PE 37:6

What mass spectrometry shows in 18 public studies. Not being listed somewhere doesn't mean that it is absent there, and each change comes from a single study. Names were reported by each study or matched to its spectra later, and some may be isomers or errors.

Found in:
blood plasma (Homo sapiens) | 4 studies
liver (Mus musculus) | 4 studies
skeletal muscle (Mus musculus) | 3 studies
retina (Mus musculus) | 3 studies
kidney (Mus musculus) | 2 studies
prostate (Homo sapiens) | 1 study
umbilical cord blood plasma (Homo sapiens) | 1 study
cord blood plasma (Homo sapiens) | 1 study
Hep3B cells (Homo sapiens) | 1 study
feces (Mus musculus) | 1 study
sciatic nerve (Mus musculus) | 1 study
blood plasma (Mus musculus) | 1 study
epididymal adipose tissue (Mus musculus) | 1 study
cerebral cortex (Mus musculus) | 1 study
distal colon (Rattus norvegicus) | 1 study

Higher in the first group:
maternal blood plasma from pregnant women; delivery vs first trimester: 2× (n=56)
plasma of pregnant women; delivery vs first trimester: 1.8× (n=44)
distal colon of rats; fish oil vs no fish oil, without tumor: 2× (n=3)
distal colon of rats; fish oil vs no fish oil, with tumor: 3.8× (n=3)

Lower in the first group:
human Hep3B cells expressing wild-type PNPLA3; oleic acid (24 h) vs basal medium, in wild-type PNPLA3 cells: 2.1× (n=12)
human Hep3B cells expressing PNPLA3(I148M); oleic acid (24 h) vs basal medium, in PNPLA3(I148M) cells: 2.3× (n=12)
liver of 8-10 week old male C57BL/6J mice; Fads2 knockout vs wild type: 1.8× (n=3)
left supraspinatus muscle of rats; 30 days after rotator cuff tear vs before tear: 1.8× (n=5)

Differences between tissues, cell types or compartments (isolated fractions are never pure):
Homo sapiens; cord blood vs first trimester maternal plasma: 2.9× lower (n=44)